Sus scrofa FAF2, FAS-associated factor 2

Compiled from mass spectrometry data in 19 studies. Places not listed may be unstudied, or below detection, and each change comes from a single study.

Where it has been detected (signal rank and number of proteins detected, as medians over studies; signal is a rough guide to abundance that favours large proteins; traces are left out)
heart | rank 940 of 2400 (1 study)
granulosa cells | rank 1200 of 3700 (2 studies, 1100 to 1400)
pancreas | rank 1800 of 6500 (2 studies, 1400 to 2100)
endometrium | rank 1600 of 5100 (1 study)
pancreatic ductal organoids | rank 2000 of 8300 (1 study)
liver | rank 1900 of 5600 (1 study)
IPEC-J2 cells (Sus scrofa with Salmonella enterica) | rank 1200 of 2100 (1 study)
pituitary gland | rank 2100 of 6400 (1 study)
kidney | rank 1600 of 3300 (1 study)
lung | rank 2400 of 6100 (1 study)
right atrium | rank 2300 of 5200 (1 study)
breast | rank 1500 of 2200 (1 study)
left atrium | rank 2400 of 5200 (1 study)
duodenum | rank 2000 of 3500 (1 study)
left ventricle | rank 2400 of 5000 (1 study)
right ventricle | rank 2400 of 5000 (1 study)
ileum | rank 2000 of 3300 (1 study)
caudate nucleus | rank 2500 of 5100 (1 study)
lung | rank 2500 of 4600 (1 study)
cerebral cortex | rank 2700 of 4600 (1 study)
proximal colon | rank 2400 of 3500 (1 study)
anterior pituitary cells | rank 4000 of 6400 (1 study)

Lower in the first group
6 months vs 0 months old, large-body Lijiang pigs, in longissimus dorsi muscle of large-body Lijiang pigs: 2× (n=3)